**Sus scrofa SEPHS2 (Selenide, water dikinase 2) [A1YIZ1]**

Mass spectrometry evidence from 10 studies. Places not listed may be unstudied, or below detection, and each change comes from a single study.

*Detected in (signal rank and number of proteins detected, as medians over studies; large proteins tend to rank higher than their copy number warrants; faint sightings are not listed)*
- kidney [no. 1000 of 3300 (1 study)]
- jejunum [no. 1300 of 3500 (1 study)]
- stomach pylorus [no. 1400 of 3000 (1 study)]
- liver [no. 960 of 1500 (1 study)]
- ileum [no. 1400 of 3300 (1 study)]
- duodenum [no. 1600 of 3500 (1 study)]
- liver [no. 1800 of 3700 (2 studies, 1200 to 2400)]
- pancreas [no. 2400 of 6900 (1 study)]
- peripheral blood mononuclear cells [no. 1900 of 2800 (1 study)]
- left ventricle [no. 2700 of 5000 (1 study)]
- right ventricle [no. 2900 of 5000 (1 study)]
- cerebral cortex [no. 2800 of 4600 (1 study)]
- left atrium [no. 3100 of 5200 (1 study)]
- right atrium [no. 3300 of 5200 (1 study)]
- pancreatic ductal organoids [no. 4300 of 8300 (1 study)]

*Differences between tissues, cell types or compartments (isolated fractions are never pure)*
- jejunum vs proximal colon, in gastrointestinal mucus of adult pig: 1.3x higher (n=3)